Plasma metabolites in people with Down syndrome compared with euploid controls (positive mode)

Blood plasma from people with Down syndrome (trisomy 21) and from people without it, aged from infancy to old age, was analysed by reversed-phase liquid chromatography with high-resolution mass spectrometry in positive ion mode. An extra copy of chromosome 21 raises the dosage of the genes it carries. These include interferon receptor subunits and cystathionine beta-synthase (CBS), the enzyme that converts homocysteine into cystathionine in the transsulfuration pathway.

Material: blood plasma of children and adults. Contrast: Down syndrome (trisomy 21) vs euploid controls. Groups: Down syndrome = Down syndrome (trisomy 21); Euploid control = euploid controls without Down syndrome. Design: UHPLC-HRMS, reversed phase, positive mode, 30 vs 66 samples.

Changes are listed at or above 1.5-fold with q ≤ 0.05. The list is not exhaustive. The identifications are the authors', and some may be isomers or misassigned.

Of 35 compounds tested, none was higher and 1 lower in “Down syndrome” than in “Euploid control”.

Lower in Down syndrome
- Homocysteine	2.5x, 23/30 agree

Homocysteine stands out as lower in plasma from people with Down syndrome. This fits the extra copy of CBS, which is expected to speed the removal of homocysteine into the transsulfuration pathway. The groups were not matched individually and span a wide range of ages, and blood was collected into either EDTA or heparin tubes.